Fumarate hydratase (GLYMA_10G016200) in Glycine max [K7LGW1]

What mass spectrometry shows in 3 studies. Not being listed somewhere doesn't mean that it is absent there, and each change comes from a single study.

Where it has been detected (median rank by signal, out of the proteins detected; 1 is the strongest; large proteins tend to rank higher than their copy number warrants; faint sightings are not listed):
- root [no. 1800 of 5500 (1 study)]
- radicle [no. 2000 of 3100 (1 study)]
- leaf [no. 3200 of 7200 (1 study)]